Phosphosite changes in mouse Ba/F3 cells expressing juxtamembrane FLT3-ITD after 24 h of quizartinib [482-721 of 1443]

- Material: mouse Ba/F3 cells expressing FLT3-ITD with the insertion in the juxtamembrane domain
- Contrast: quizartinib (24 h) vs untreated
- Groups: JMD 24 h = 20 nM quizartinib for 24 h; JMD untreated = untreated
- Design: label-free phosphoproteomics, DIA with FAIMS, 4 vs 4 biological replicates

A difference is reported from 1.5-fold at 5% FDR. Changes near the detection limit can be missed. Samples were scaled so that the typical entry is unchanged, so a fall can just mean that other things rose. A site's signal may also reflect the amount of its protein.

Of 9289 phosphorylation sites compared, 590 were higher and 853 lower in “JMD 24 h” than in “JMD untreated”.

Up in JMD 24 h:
Zc3h13 S1093 [E9Q784]: 2.1×, 4/4 agree; Zc3h13 S1090 [E9Q784]: 2.1×, 4/4 agree; Spn S285 [P15702]: 2.1×, 4/4 agree; Acin1 S482 [Q9JIX8]: 2.1×, 3/3 agree; Esyt2 S661 [Q3TZZ7]: 2.1×, 2/2 agree; Ralgapa1 T753 [Q6GYP7]: 2.1×, 4/4 agree; Ppm1h S220 [Q3UYC0]: 2.1×, 4/4 agree; Pcyt1a S315 [P49586]: 2.1×, 3/3 agree; Mtmr6 S557 [Q8VE11]: 2.1×, 4/4 agree; Kdm4c S475 [Q8VCD7]: 2.1×, 3/3 agree; Zc3h6 S1150 [Q8BYK8]: 2.1×, 4/4 agree; Atp1a3/Atp1a2/Atp1a1/… S207 [Q6PIC6]: 2.1×, 4/4 agree; Smarcc2 S304 [Q6PDG5]: 2.1×, 4/4 agree; Hycc1 S415 [Q6P9N1]: 2.1×, 4/4 agree; Q8K2W9 S512 (Uncharacterized protein C14orf93 homolog): 2.1×, 4/4 agree; Gapt S38 [Q8CB93]: 2.1×, 4/4 agree; Ralgapb S359 [Q8BQZ4]: 2.1×, 4/4 agree; Rsf1 S1271 [E9PWW9]: 2.1×, 4/4 agree; Npm1 S225 [Q61937]: 2.1×, 4/4 agree; Sorbs1 S204 [Q62417]: 2.1×, 4/4 agree.
Vdac1 S117 [Q60932]: 2.1×, 2/2 agree; Fnbp4 S435 [Q6ZQ03]: 2.1×, 4/4 agree; H1-2/H1-3 S36 [P15864]: 2.1×, 4/4 agree; Klc4 S460 [Q9DBS5]: 2.1×, 4/4 agree; Mtfr1l S100 [Q9CWE0]: 2.1×, 4/4 agree; Eif4e S24 [P63073]: 2.1×, 3/3 agree; Als2 S1329 [Q920R0]: 2.1×, 4/4 agree; Vipas39 S119 [Q8BGQ1]: 2.1×, 4/4 agree; Hnrnpm S574 [Q9D0E1]: 2×, 4/4 agree; Smarcc2 S286 [Q6PDG5]: 2×, 3/3 agree; Pbrm1 S10 [Q8BSQ9]: 2×, 4/4 agree; Ctdp1 S730 [Q7TSG2]: 2×, 4/4 agree; Dennd4a S734 [E9Q8V6]: 2×, 4/4 agree; Znf704 S410 [Q9ERQ3]: 2×, 2/2 agree; Sp100 S7 [O35892]: 2×, 4/4 agree; Sgta T82 [Q8BJU0]: 2×, 4/4 agree; Ltb4r T320 [O88855]: 2×, 4/4 agree; Nbas S472 [E9Q411]: 2×, 4/4 agree; Micall1 S651 [Q8BGT6]: 2×, 3/3 agree; Ptpra S180 [P18052]: 2×, 4/4 agree.
Mtres1 S106 [Q9CQF4]: 2×, 3/3 agree; Lmnb1 S159 [P14733]: 2×, 3/3 agree; Ppp1r10 S545 [Q80W00]: 2×, 3/3 agree; Cblb S529 [Q3TTA7]: 2×, 3/3 agree; Ubxn1 T65 [Q922Y1]: 2×, 3/3 agree; Plekha5 S1020 [E9Q6H8]: 2×, 4/4 agree; Mier1 T509 [Q5UAK0]: 2×, 4/4 agree; Rock1 S1341 [P70335]: 2×, 4/4 agree; Sltm S139 [Q8CH25]: 2×, 3/3 agree; Ints1 S104 [Q6P4S8]: 2×, 2/2 agree; Htatsf1 S441 [Q8BGC0]: 2×, 4/4 agree; Tp53bp1 S571 [P70399]: 2×, 4/4 agree; Homez T443 [Q80W88]: 2×, 4/4 agree; Trpv2 S743 [Q9WTR1]: 2×, 4/4 agree; Hnrnpul2 S166 [Q00PI9]: 2×, 4/4 agree; Matr3 T740 [Q8K310]: 2×, 4/4 agree; Tmpo T74 [Q61029]: 2×, 4/4 agree; Speg S2042 [Q62407]: 2×, 4/4 agree; Ino80b S370 [Q99PT3]: 2×, 3/3 agree; Sytl1 S120 [Q99N80]: 2×, 4/4 agree.
Crtc3 S62 [Q91X84]: 2×, 4/4 agree; Bod1l S2920 [E9Q6J5]: 2×, 3/3 agree; Zbtb5 S366 [Q7TQG0]: 2×, 4/4 agree; Aldoa S39 [P05064]: 2×, 4/4 agree; Cotl1 S141 [Q9CQI6]: 2×, 4/4 agree; Custos S155 [Q3UY34]: 2×, 3/3 agree; Runx1 T14 [Q03347]: 2×, 4/4 agree; Taf12 S51 [Q8VE65]: 2×, 4/4 agree; Tardbp S183 [Q921F2]: 2×, 4/4 agree; H1-1 S106 [P43275]: 2×, 4/4 agree; Micall1 S496 [Q8BGT6]: 2×, 4/4 agree; Tmsb4x S37 [P20065]: 2×, 4/4 agree; Prkar2b S112 [P31324]: 2×, 4/4 agree; Znf787 S46 [Q8BIF9]: 2×, 4/4 agree; Tle4 S208 [Q62441]: 2×, 4/4 agree; Fkbp3 S36 [Q62446]: 2×, 3/3 agree; Dock2 S1729 [Q8C3J5]: 2×, 4/4 agree; Dek S33 [Q7TNV0]: 2×, 3/3 agree; Luc7l2 T17 [Q7TNC4]: 1.9×, 3/3 agree; Mecp2 S360 [Q9Z2D6]: 1.9×, 3/3 agree.
Cblb S525 [Q3TTA7]: 1.9×, 4/4 agree; Rabgef1 S124 [Q9JM13]: 1.9×, 4/4 agree; Stx7 S45 [O70439]: 1.9×, 4/4 agree; Hnrnpu S58 [Q8VEK3]: 1.9×, 4/4 agree; Ikzf2 S433 [P81183]: 1.9×, 3/3 agree; Trim28 S752 [Q62318]: 1.9×, 4/4 agree; Pan3 T350 [Q640Q5]: 1.9×, 4/4 agree; Pan3 S354 [Q640Q5]: 1.9×, 4/4 agree; Ccm2 S393 [Q8K2Y9]: 1.9×, 4/4 agree; Prpf40a S881 [Q9R1C7]: 1.9×, 3/3 agree; Aplf S131 [Q9D842]: 1.9×, 4/4 agree; Cic S1809 [Q924A2]: 1.9×, 3/3 agree; Cr1l S477 [Q64735]: 1.9×, 2/2 agree; Rnh1 S2 [Q91VI7]: 1.9×, 4/4 agree; Rere S1098 and/or S1105 and/or S1107 [Q80TZ9]: 1.9×, 3/3 agree; Inpp5d S972 [Q9ES52]: 1.9×, 3/3 agree; Gng12 S10 [Q9DAS9]: 1.9×, 4/4 agree; Aldoa S46 [P05064]: 1.9×, 3/3 agree; Mcm5 S315 [P49718]: 1.9×, 4/4 agree; Hk3 S65 [Q3TRM8]: 1.9×, 4/4 agree.
Smap2 S219 [Q7TN29]: 1.9×, 2/2 agree; Pbrm1 S355 [Q8BSQ9]: 1.9×, 2/2 agree; Smc3 S1067 [Q9CW03]: 1.9×, 4/4 agree; Snx29 S815 [Q9D3S3]: 1.9×, 4/4 agree; Kif16b S575 [B1AVY7]: 1.9×, 3/3 agree; Tp53bp1 S822 [P70399]: 1.9×, 3/3 agree; Ctnnbl1 S545 [Q9CWL8]: 1.9×, 4/4 agree; Dbnl T299 [Q62418]: 1.9×, 4/4 agree; Scin S602 [Q60604]: 1.9×, 4/4 agree; Tfip11 S99 [Q9ERA6]: 1.9×, 4/4 agree; Ppp2r5e T7 [Q61151]: 1.9×, 4/4 agree; Rps8 T130 [P62242]: 1.9×, 4/4 agree; Ncoa1 S702 [P70365]: 1.9×, 4/4 agree; Rfx5 S184 [Q9JL61]: 1.9×, 4/4 agree; H1-5 S2 [P43276]: 1.9×, 3/3 agree; Gigyf1 S137 [Q99MR1]: 1.9×, 4/4 agree; Fyb1 S207 [O35601]: 1.9×, 4/4 agree; Efr3a S360 [Q8BG67]: 1.9×, 4/4 agree; Zrsr2-ps1 S50 [Q64707]: 1.9×, 4/4 agree; Hnrnpul2 S159 [Q00PI9]: 1.9×, 4/4 agree.

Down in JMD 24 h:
Blm S439 [O88700]: 2.9×, 2/2 agree; Larp1 S751 [Q6ZQ58]: 2.8×, 4/4 agree; Prrc2b S226 [Q7TPM1]: 2.8×, 3/3 agree; Morc3 S505 [F7BJB9]: 2.8×, 2/2 agree; Rnf113a1 S6 [Q8R3P8]: 2.8×, 4/4 agree; Aspscr1 T278 [Q8VBT9]: 2.8×, 2/2 agree; Nop56 S567 [Q9D6Z1]: 2.8×, 4/4 agree; Nop56 S566 [Q9D6Z1]: 2.8×, 4/4 agree; Huwe1 S3663 [Q7TMY8]: 2.8×, 2/2 agree; Nop56 T546 [Q9D6Z1]: 2.8×, 4/4 agree; Znf609 S467 [Q8BZ47]: 2.8×, 3/3 agree; Pds5b S1177 [Q4VA53]: 2.8×, 4/4 agree; Kat7 S12 [Q5SVQ0]: 2.8×, 4/4 agree; Nifk T261 [Q91VE6]: 2.8×, 3/3 agree.
Nifk T257 [Q91VE6]: 2.8×, 3/3 agree; Pola2 S126 [P33611]: 2.8×, 4/4 agree; Lrrfip1 S649 [Q3UZ39]: 2.8×, 4/4 agree; Ndrg3 S335 [Q9QYF9]: 2.8×, 3/3 agree; Arfgef2 T244 [A2A5R2]: 2.8×, 4/4 agree; Pola2 S152 [P33611]: 2.8×, 4/4 agree; Helb S1015 [Q6NVF4]: 2.8×, 3/3 agree; Atrip S224 [Q8BMG1]: 2.8×, 4/4 agree; Brca1 S717 [P48754]: 2.8×, 4/4 agree; Q922M7 S193 (Ashwin): 2.8×, 4/4 agree; Slc38a1 S56 [Q8K2P7]: 2.7×, 4/4 agree; Nolc1 T613 [E9Q5C9]: 2.7×, 4/4 agree; Tpd52l2 S12 [Q9CYZ2]: 2.7×, 4/4 agree; Paat S423 [Q9D2Q3]: 2.7×, 4/4 agree.
Dclre1a S574 [Q9JIC3]: 2.7×, 4/4 agree; Svil S234 [Q8K4L3]: 2.7×, 4/4 agree; Gatad2a S335 [Q8CHY6]: 2.7×, 2/2 agree; Zyx S336 [Q62523]: 2.7×, 4/4 agree; Kif20b S1694 [Q80WE4]: 2.7×, 4/4 agree; H2ax S122 [P27661]: 2.7×, 4/4 agree; Tsr3 S24 [Q5HZH2]: 2.7×, 4/4 agree; Snx2 T101 [Q9CWK8]: 2.7×, 2/2 agree; Stk17b S362 [Q8BG48]: 2.7×, 2/2 agree; Lrrc47 S293 [Q505F5]: 2.7×, 3/3 agree; Svil S632 [Q8K4L3]: 2.7×, 4/4 agree; Nifk S205 [Q91VE6]: 2.7×, 4/4 agree; Ranbp1 T13 [P34022]: 2.7×, 4/4 agree; Dlgap5 S328 [Q8K4R9]: 2.7×, 4/4 agree.
Fosl2 S120 [P47930]: 2.7×, 4/4 agree; Git1 S605 [Q68FF6]: 2.7×, 4/4 agree; Klf16 S113 [P58334]: 2.7×, 4/4 agree; Llgl1 S989 [Q80Y17]: 2.7×, 3/3 agree; Rb1 S804 [P13405]: 2.7×, 4/4 agree; Exoc4 S32 [O35382]: 2.7×, 2/2 agree; Nolc1 T610 [E9Q5C9]: 2.7×, 4/4 agree; Brd7 S289 [O88665]: 2.7×, 4/4 agree; Znf638 S1571 [Q61464]: 2.7×, 4/4 agree; Cdc25b S351 [P30306]: 2.7×, 2/2 agree; Edc3 S131 [Q8K2D3]: 2.7×, 4/4 agree; Nsd2 T115 [Q8BVE8]: 2.7×, 3/3 agree; Eed S34 [Q921E6]: 2.7×, 2/2 agree; Stx7 S126 [O70439]: 2.7×, 4/4 agree.
Abraxas1 S48 [Q8BPZ8]: 2.6×, 4/4 agree; Rsl1d1 T360 [Q8BVY0]: 2.6×, 4/4 agree; Ubap2l S625 [Q80X50]: 2.6×, 3/3 agree; Rbl1 S1036 [Q64701]: 2.6×, 4/4 agree; Yju2b S300 [Q9D516]: 2.6×, 3/3 agree; Rfc1 S250 [P35601]: 2.6×, 4/4 agree; Rragc S15 [Q99K70]: 2.6×, 4/4 agree; Zc3h11a S743 [Q6NZF1]: 2.6×, 4/4 agree; Dpf2 T176 [Q61103]: 2.6×, 4/4 agree; Ankrd10 S232 [Q99LW0]: 2.6×, 4/4 agree; Akap9 S3694 [Q70FJ1]: 2.6×, 2/2 agree; Mki67 S125 [E9PVX6]: 2.6×, 4/4 agree; Mindy1 S103 [Q76LS9]: 2.6×, 4/4 agree; Dtl T515 [Q3TLR7]: 2.6×, 4/4 agree.
Svil S248 [Q8K4L3]: 2.6×, 4/4 agree; Zfpm1 T944 [O35615]: 2.6×, 2/2 agree; Rsf1 S386 [E9PWW9]: 2.6×, 4/4 agree; Taf9 S149 [Q8VI33]: 2.6×, 4/4 agree; Esco2 S41 [Q8CIB9]: 2.6×, 4/4 agree; Gch1 S24 [Q05915]: 2.6×, 3/3 agree; Arhgap19 S422 [Q8BRH3]: 2.6×, 2/2 agree; Tpd52l2 S206 [Q9CYZ2]: 2.6×, 4/4 agree; Tut4 S176 [B2RX14]: 2.6×, 4/4 agree; Wee1 S127 [P47810]: 2.6×, 3/3 agree; Wee1 S139 [P47810]: 2.6×, 3/3 agree; Nsd2 T110 [Q8BVE8]: 2.6×, 4/4 agree; Aebp2 S199 [Q9Z248]: 2.6×, 4/4 agree; Clspn S932 [Q80YR7]: 2.6×, 3/3 agree.
Rps6ka3 S369 [P18654]: 2.6×, 4/4 agree; Psen1 T370 [P49769]: 2.6×, 4/4 agree; Dcaf10 S50 [A2AKB9]: 2.6×, 3/3 agree; Pcif1 S116 [P59114]: 2.6×, 4/4 agree; Map7d1 S454 [A2AJI0]: 2.6×, 2/2 agree; Nup98 S623 [Q6PFD9]: 2.6×, 4/4 agree; Htt S620 [P42859]: 2.6×, 3/3 agree; Nkap S7 and/or S9 [Q9D0F4]: 2.6×, 4/4 agree; Dut S153 [Q9CQ43]: 2.6×, 2/2 agree; Esf1 S156 [Q3V1V3]: 2.6×, 4/4 agree; Dtl S511 [Q3TLR7]: 2.6×, 4/4 agree; Tcf20 S1363 [Q9EPQ8]: 2.5×, 3/3 agree; Atxn2l T505 [Q7TQH0]: 2.5×, 4/4 agree; Cep89 S77 [Q9CZX2]: 2.5×, 3/3 agree.
Baz1a T1366 and/or S1370 [O88379]: 2.5×, 4/4 agree; Ppp1r35 S46 [Q9D8C8]: 2.5×, 4/4 agree; Orc6 S206 [Q9WUJ8]: 2.5×, 4/4 agree; Larp4b T735 [Q6A0A2]: 2.5×, 3/3 agree; Larp4b S739 [Q6A0A2]: 2.5×, 3/3 agree; Nop2 S767 [Q922K7]: 2.5×, 3/3 agree; Rif1 S391 [Q6PR54]: 2.5×, 4/4 agree; Nfx1 S81 [B1AY10]: 2.5×, 4/4 agree; Nolc1 S646 [E9Q5C9]: 2.5×, 4/4 agree; Spag9 T217 [Q58A65]: 2.5×, 4/4 agree; Nckipsd S254 [Q9ESJ4]: 2.5×, 2/2 agree; Atxn2l S499 [Q7TQH0]: 2.5×, 4/4 agree; E2f8 S429 [Q58FA4]: 2.5×, 4/4 agree; Ccdc86 S283 [Q9JJ89]: 2.5×, 4/4 agree.
Kdm5c S1353 [P41230]: 2.5×, 4/4 agree; Map7d1 S78 [A2AJI0]: 2.5×, 2/2 agree; Rbbp5 S441 [Q8BX09]: 2.5×, 3/3 agree; Cwc22 S829 [Q8C5N3]: 2.5×, 4/4 agree; Arhgef7 S673 [Q9ES28]: 2.5×, 2/2 agree; Rb1 T367 [P13405]: 2.5×, 4/4 agree; Kpna2 S62 [P52293]: 2.5×, 4/4 agree; Ivns1abp S338 [Q920Q8]: 2.5×, 2/2 agree.